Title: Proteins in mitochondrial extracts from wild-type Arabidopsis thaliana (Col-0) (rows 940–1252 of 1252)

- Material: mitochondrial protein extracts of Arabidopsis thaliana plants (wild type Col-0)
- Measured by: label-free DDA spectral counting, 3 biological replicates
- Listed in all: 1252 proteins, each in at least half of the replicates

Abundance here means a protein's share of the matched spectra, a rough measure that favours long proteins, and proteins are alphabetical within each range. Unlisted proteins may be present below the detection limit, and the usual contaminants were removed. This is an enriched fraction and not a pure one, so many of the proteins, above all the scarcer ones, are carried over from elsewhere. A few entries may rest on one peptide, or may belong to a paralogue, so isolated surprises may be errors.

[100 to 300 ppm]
Gene	Protein name
ACCT2	Acetyl-CoA acetyltransferase 2
AHA1	ATPase 1, plasma membrane-type
APC3	Calcium-dependent mitochondrial ATP-magnesium/phosphate carrier protein 3
ARF1	ADP-ribosylation factor 1
At1g04670	unknown protein
At1g05205	unknown protein
At1g05270	TraB family protein
At1g06200	Peptidase S24/S26A/S26B/S26C famil...
At1g12230	Aldolase superfamily protein
At1g16740	Ribosomal protein L20
At1g18070	Translation elongation factor EF1A...
At1g26740	Ribosomal L32p protein family
At1g28540	unknown protein
At1g29880	Glycine--tRNA ligase, mitochondrial 1
At1g31760	SWIB/MDM2 domain superfamily protein
At1g32780	Alcohol dehydrogenase-like 3
AT1G49670.2	ARP protein (REF), Symbols: NQR
At1g63060	unknown protein
At1g69210	(thale cress) hypothetical protein
At2g30720	Thioesterase/thiol ester dehydrase...
At2g33585	unknown protein
At2g34460	Uncharacterized protein At2g34460, chloroplastic
AT2G43460.1-AT3G59540.1	Ribosomal L38e protein...
At2g44525	Protein of unknown function (DUF49...
At2g47690/At3g62790	NADH dehydrogenase [ubiquinone] iron-sulfur protein 5-A
At3g12370	Ribosomal protein L10 family protein
At3g27930	unknown protein
At3g29010	Biotin/lipoate A/B protein ligase ...
At3g47630	unknown protein
At3g49470	Nascent polypeptide-associated complex subunit alpha-like protein 2
At3g49725	GTP-binding protein At3g49725, chloroplastic
At3g54980	Pentatricopeptide repeat-containing protein At3g54980, mitochondrial
At3g62120	Proline--tRNA ligase, cytoplasmic
At4g03200	catalytics
At4g11160	Translation initiation factor 2, s...
At4g23885	unknown protein
At4g26860	Predicted pyridoxal phosphate-depe...
At4g28070	AFG1-like ATPase family protein
At4g33140	Haloacid dehalogenase-like hydrola...
At5g12100	Pentatricopeptide repeat-containing protein At5g12100, mitochondrial
At5g14460	Pseudouridine synthase family protein
At5g16060	Cytochrome c oxidase biogenesis pr...
AT5G16660.1	unknown protein
AT5G19770.1-AT5G19780.1	tubulin alpha-3, Symbo...
At5g22875	unknown protein
At5g27760	Hypoxia-responsive family protein
AT5G36210.1	alpha/beta-Hydrolases superfamily ...
At5g37590	Tetratricopeptide repeat (TPR)-lik...
At5g39570	Uncharacterized protein At5g39570
At5g39900	Translation factor GUF1 homolog, mitochondrial
At5g47570	NADH dehydrogenase [ubiquinone] 1 beta subcomplex subunit 8, mitochondrial
At5g58005	Cytochrome c oxidase, subunit Vib ...
At5g64650	Ribosomal protein L17 family protein
ATJ1	Chaperone protein dnaJ 1, mitochondrial
ATMG01120.1-AT2G07785.1-ATMG00516.1-ATMG	
ATP23	Mitochondrial inner membrane protease ATP23
CAT1	Catalase-1
CCD1	Carotenoid 9,10(9',10')-cleavage dioxygenase 1
CCT2	T-complex protein 1 subunit beta
CCT3	T-complex protein 1 subunit gamma
CCT7	T-complex protein 1 subunit eta
CFBP1	Fructose-1,6-bisphosphatase 1, chloroplastic
CHS	Chalcone synthase
clpP1	Chloroplastic ATP-dependent Clp protease proteolytic subunit 1
CP31A	31 kDa ribonucleoprotein, chloroplastic
CPN60B2	Chaperonin 60 subunit beta 2, chloroplastic
CPN60B3	Chaperonin 60 subunit beta 3, chloroplastic
CYP18-3	Peptidyl-prolyl cis-trans isomerase CYP18-3
DRP1A	Phragmoplastin DRP1A
EMB2360	Glutathione reductase, chloroplastic
EMB2752	Uncharacterized protein At4g29660
ENO1	Enolase 1, chloroplastic
ERD14	Dehydrin ERD14
FHIT	Bifunctional bis(5'-adenosyl)-triphosphatase/adenylylsulfatase FHIT
GLU1	Ferredoxin-dependent glutamate synthase 1, chloroplastic/mitochondrial
GLYR1	Glyoxylate/succinic semialdehyde reductase 1
GPX2	Probable glutathione peroxidase 2
GRF10	14-3-3-like protein GF14 epsilon
GRF4	14-3-3-like protein GF14 phi
GRF8	14-3-3-like protein G-BOX factor 14 kappa
GRXC2	Glutaredoxin-C2
GYRBC	DNA gyrase subunit B, chloroplastic
HCC2	Protein SCO1 homolog 2, mitochondrial
HLP	Large ribosomal subunit protein uL14mz
HP30-2	Chloroplastic import inner membrane translocase subunit HP30-2
HSP70-7	Heat shock 70 kDa protein 7, chloroplastic
JAL23	Jacalin-related lectin 23
KPHMT2	3-methyl-2-oxobutanoate hydroxymethyltransferase 2, mitochondrial
LAP1	Leucine aminopeptidase 1
LFNR2	Ferredoxin--NADP reductase, leaf isozyme 2, chloroplastic
LTP1	Non-specific lipid-transfer protein 1
MORF4	Multiple organellar RNA editing factor 4, mitochondrial
NAGK	Acetylglutamate kinase, chloroplastic
NAP1;2	Nucleosome assembly protein 1;2
NCL	Sodium/calcium exchanger NCL
NDT2	Nicotinamide adenine dinucleotide transporter 2, mitochondrial
P5CSA/P5CSB	Delta-1-pyrroline-5-carboxylate synthase A
PAC1	Proteasome subunit alpha type-4-A
PBA1	Proteasome subunit beta type-6
PBF1	Proteasome subunit beta type-1
PCO3	Plant cysteine oxidase 3
PDH-E1 BETA/E1-BETA-2	Pyruvate dehydrogenase E1 component subunit beta-2, chloroplastic
petC	Cytochrome b6-f complex iron-sulfur subunit, chloroplastic
PFP-ALPHA1	Pyrophosphate--fructose 6-phosphate 1-phosphotransferase subunit alpha 1
PGD2	6-phosphogluconate dehydrogenase, decarboxylating 2
PIP1.4	Probable aquaporin PIP1-4
PPOX1	Pyridoxine/pyridoxamine 5'-phosphate oxidase 1, chloroplastic
PREP2	Presequence protease 2, chloroplastic/mitochondrial
psaC	Photosystem I iron-sulfur center
PSBO2	Oxygen-evolving enhancer protein 1-2, chloroplastic
PUMP3	Mitochondrial uncoupling protein 3
PYD1	Dihydropyrimidine dehydrogenase (NADP(+)), chloroplastic
RANBP1A	Ran-binding protein 1 homolog a
RGGB	RGG repeats nuclear RNA binding protein B
RGP1	UDP-arabinopyranose mutase 1
rpl14	Large ribosomal subunit protein uL14c
RPL15	Large ribosomal subunit protein uL15c
RPL17B	Large ribosomal subunit protein uL22y
RPL27AC	Large ribosomal subunit protein uL15x
RPL37AB/RPL37AC	Large ribosomal subunit protein eL43z
RPS1	Small ribosomal subunit protein bS1c
RPS12A	Small ribosomal subunit protein eS12z
RPS13	Small ribosomal subunit protein uS13m
RPS15AB	Small ribosomal subunit protein uS8mz
RPS15D	Small ribosomal subunit protein uS19x
RPS23A/RPS23B	Small ribosomal subunit protein uS12z
S-ACP-DES5	Stearoyl-[acyl-carrier-protein] 9-desaturase 5, chloroplastic
SAM2	S-adenosylmethionine synthase 2
SDHAF2	Succinate dehydrogenase assembly factor 2, mitochondrial
SEC31B	Protein transport protein SEC31 homolog B
SFGH	S-formylglutathione hydrolase
SPPA	Serine protease SPPA, chloroplastic
SURF1	Surfeit locus protein 1
TIF3A1	Eukaryotic translation initiation factor 3 subunit A
TIF3B1	Eukaryotic translation initiation factor 3 subunit B
TSB1	Tryptophan synthase beta chain 1, chloroplastic
TTM1	Inorganic pyrophosphatase TTM1
TUBB1	Tubulin beta-1 chain
TUBB4	Tubulin beta-4 chain
TUBB8	Tubulin beta-8 chain
VHA-F	V-type proton ATPase subunit F

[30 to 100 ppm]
Gene	Name
4CLL7	4-coumarate--CoA ligase-like 7
AAE13	Malonate--CoA ligase
AATP2	ADP,ATP carrier protein 2, chloroplastic
ABCC1/ABCC2	ABC transporter C family member 1
ACP4	Acyl carrier protein 4, chloroplastic
AKR2A	Ankyrin repeat domain-containing protein 2A
ARL8A/ARL8B	ADP-ribosylation factor-like protein 8a
At1g03680	Thioredoxin M1, chloroplastic
At1g08220	unknown protein
At1g13930	Nodulin-related protein 2
AT1G15140.1	FAD/NAD(P)-binding oxidoreductase
At1g19240	unknown protein
At1g23190/At1g70730	Probable phosphoglucomutase, cytoplasmic 1
At1g24267	Protein of unknown function (DUF1664)
At1g27090	glycine-rich protein
At1g47278	unknown protein
AT1G48860.1	RNA 3'-terminal phosphate cyclase/...
At1g62640	Beta-ketoacyl-[acyl-carrier-protein] synthase III, chloroplastic
At1g62730	Terpenoid synthases superfamily pr...
At1g70190	Ribosomal protein L7/L12, oligomer...
At1g71500	Rieske (2Fe-2S) domain-containing ...
AT1G72040.1	P-loop containing nucleoside triph...
At1g78690	N-acylphosphatidylethanolamine synthase
AT2G07771.2-ATMG00900.1	Cytochrome C assembly ...
At2g17670	Pentatricopeptide repeat-containing protein At2g17670
At2g18400	ribosomal protein L6 family protein
At2g18520	Pentatricopeptide repeat-containing protein At2g18520, mitochondrial
At2g21290	Small ribosomal subunit protein bTHXm
At2g23890	HAD-superfamily hydrolase, subfami...
At2g28790	Pathogenesis-related thaumatin sup...
At2g31725	Eukaryotic protein of unknown func...
At2g34050	unknown protein
AT2G36580	Pyruvate kinase family protein
At2g37020	Translin family protein
At2g40800	unknown protein
At2g41250	Haloacid dehalogenase-like hydrola...
At3g02490	Pentatricopeptide repeat-containing protein At3g02490, mitochondrial
AT3G06320.1-AT5G18790.1	Ribosomal protein L33 ...
At3g08980	Peptidase S24/S26A/S26B/S26C famil...
At3g12650	unknown protein
At3g13845	unknown protein
At3g15360	Thioredoxin M4, chloroplastic
At3g16230	Predicted eukaryotic LigT
At3g21390	Mitochondrial thiamine diphosphate carrier 1
At3g21465	unknown protein
At3g26450	Polyketide cyclase/dehydrase and l...
At3g56210	ARM repeat superfamily protein
At3g57785	unknown protein
At4g04190	unknown protein
At4g07990	Chaperone DnaJ-domain superfamily ...
AT4G10750.1	Phosphoenolpyruvate carboxylase fa...
At4g15010	Mitochondrial substrate carrier fa...
At4g17650	Polyketide cyclase / dehydrase and...
At4g26310	elongation factor P (EF-P) family ...
At4g26965	NADH:ubiquinone oxidoreductase, 17...
At4g31210	DNA topoisomerase, type IA, core
At4g31930	Mitochondrial glycoprotein family ...
AT4G36420.1	Ribosomal protein L12 family protein
AT4G38350.2	Patched family protein
At4g39880	Ribosomal protein L23/L15e family ...
At5g04710	Zn-dependent exopeptidases superfa...
At5g06290	2-Cys peroxiredoxin BAS1-like, chloroplastic
At5g08270	unknown protein
At5g39840	DExH-box ATP-dependent RNA helicase DExH18, mitochondrial
At5g44710	unknown protein
AT5G51080.1	RNase H family protein
At5g65880	unknown protein
At5g66720	Probable protein phosphatase 2C 80
ATCG00065.1-ATCG01230.1-ATCG00905.1	ribosomal ...
ATCG01240.1-ATCG00900.1	ribosomal protein S7, ...
ATOBGM	Probable GTP-binding protein OBGM, mitochondrial
ATS1	Glycerol-3-phosphate acyltransferase, chloroplastic
BCA6	Beta carbonic anhydrase 6, mitochondrial
BCAT3	Branched-chain-amino-acid aminotransferase 3, chloroplastic
BCDH BETA1	2-oxoisovalerate dehydrogenase subunit beta 1, mitochondrial
CAM7/CAM6	Calmodulin-7
CAS	Calcium sensing receptor, chloroplastic
CBSDUF1	DUF21 domain-containing protein At4g14240
CCT5	T-complex protein 1 subunit epsilon
CGR2	Probable pectin methylesterase CGR2
CGS1	Cystathionine gamma-synthase 1, chloroplastic
CHLI1	Magnesium-chelatase subunit ChlI-1, chloroplastic
CML13	Probable calcium-binding protein CML13
COX15	Heme A synthase COX15
CPP1	Protein CHAPERONE-LIKE PROTEIN OF POR1, chloroplastic
CSD2	Superoxide dismutase [Cu-Zn] 2, chloroplastic
CYP19-2	Peptidyl-prolyl cis-trans isomerase CYP19-2
DCR	BAHD acyltransferase DCR
DHS2	Phospho-2-dehydro-3-deoxyheptonate aldolase 2, chloroplastic
EIF(ISO)4G1	Eukaryotic translation initiation factor isoform 4G-1
EMB3004	Bifunctional 3-dehydroquinate dehydratase/shikimate dehydrogenase, chloroplastic
ENO3	Cytosolic enolase 3
FER1	Ferritin-1, chloroplastic
FH	Frataxin, mitochondrial
FPGS3	Folylpolyglutamate synthase
FPS1	Farnesyl pyrophosphate synthase 1, mitochondrial
FTCD-L	Formiminotransferase cyclodeaminase-like protein
FTSZ1	Cell division protein FtsZ homolog 1, chloroplastic
FTSZ2-1	Cell division protein FtsZ homolog 2-1, chloroplastic
GAPC1	Glyceraldehyde-3-phosphate dehydrogenase GAPC1, cytosolic
GRF5	14-3-3-like protein GF14 upsilon
GSTF9	Glutathione S-transferase F9
HLL	Large ribosomal subunit protein uL14my
HOL1	Thiocyanate methyltransferase 1
HOP2	Homologous-pairing protein 2 homolog
HSK	Homoserine kinase
IPT9	tRNA dimethylallyltransferase 9
ISPH	4-hydroxy-3-methylbut-2-enyl diphosphate reductase, chloroplastic
LFNR1	Ferredoxin--NADP reductase, leaf isozyme 1, chloroplastic
LHCA1	Chlorophyll a-b binding protein 6, chloroplastic
LOX6	Lipoxygenase 6, chloroplastic
LYSA1/LYSA2	Diaminopimelate decarboxylase 1, chloroplastic
MORF6	Multiple organellar RNA editing factor 6, mitochondrial
MP3	Probable steroid-binding protein 3
ND6	NADH-ubiquinone oxidoreductase chain 6
NDK4	Nucleoside diphosphate kinase IV, chloroplastic/mitochondrial
NDPK2	Nucleoside diphosphate kinase II, chloroplastic
OSB4	Protein OSB4, chloroplastic
OTC	Ornithine transcarbamylase, chloroplastic
PAA1	Copper-transporting ATPase PAA1, chloroplastic
PAM16L2	Mitochondrial import inner membrane translocase subunit PAM16 like 2
PAP3	Probable plastid-lipid-associated protein 3, chloroplastic
PCAP1	Plasma membrane-associated cation-binding protein 1
PDF1A	Peptide deformylase 1A, chloroplastic/mitochondrial
PDX13	Pyridoxal 5'-phosphate synthase subunit PDX1.3
PHB7	Prohibitin-7, mitochondrial
PIP2-7	Aquaporin PIP2-7
PSRP2	Small ribosomal subunit protein cS22
PUR2	Phosphoribosylamine--glycine ligase, chloroplastic
PYRB	Aspartate carbamoyltransferase, chloroplastic
RABB1B	Ras-related protein RABB1b
RBCS-1B	Ribulose bisphosphate carboxylase small subunit 1B, chloroplastic
RER4	Protein RETICULATA-RELATED 4, chloroplastic
RH3	DEAD-box ATP-dependent RNA helicase 3, chloroplastic
RH39	DEAD-box ATP-dependent RNA helicase 39
RPL10AA/RPL10AB/RPL10AC	Large ribosomal subunit protein uL1z
RPL13	Large ribosomal subunit protein uL13c
RPL13AA	Large ribosomal subunit protein uL13z
rpl22	Large ribosomal subunit protein uL22c
RPL24	Large ribosomal subunit protein uL24c
RPL29	Large ribosomal subunit protein uL29c
RPL30A/RPL30B/RPL30C	Large ribosomal subunit protein eL30z
RPL37B/RPL37C	Large ribosomal subunit protein eL37y
RPL7C/RPL7D	Large ribosomal subunit protein uL30x
RPL7D	Large ribosomal subunit protein uL30w
RPN5A/RPN5B	26S proteasome non-ATPase regulatory subunit 12 homolog A
RPP1A	Large ribosomal subunit protein P1w
RPP1B	Large ribosomal subunit protein P1z
RPP1C	Large ribosomal subunit protein P1y
RPP2A	Large ribosomal subunit protein P2z
RPP2C	Large ribosomal subunit protein P2x
RPP3B	Large ribosomal subunit protein P3y
RPS10B	Small ribosomal subunit protein eS10y
RPS13B	Small ribosomal subunit protein uS15y
rps14	Small ribosomal subunit protein uS14c
RPS16-1	Small ribosomal subunit protein bS16cy
RPS17	Small ribosomal subunit protein uS17c
rps4	Small ribosomal subunit protein uS4c
RUG3	RCC1 domain-containing protein RUG3, mitochondrial
S-RBP11	Small RNA-binding protein 11, chloroplastic
SAHH2	Adenosylhomocysteinase 2
SFR2	Galactolipid galactosyltransferase SFR2, chloroplastic
TIC40	Protein TIC 40, chloroplastic
TIM17-3	Mitochondrial import inner membrane translocase subunit TIM17-3
TOC159	Translocase of chloroplast 159, chloroplastic
TOM40-2	Probable mitochondrial import receptor subunit TOM40-2
TSA1	Tryptophan synthase alpha chain, chloroplastic
TUBB5	Tubulin beta-5 chain
TUBB6	Tubulin beta-6 chain
UGT89C1	Flavonol 7-O-rhamnosyltransferase
VHA-H	V-type proton ATPase subunit H
VIPP1	Membrane-associated protein VIPP1, chloroplastic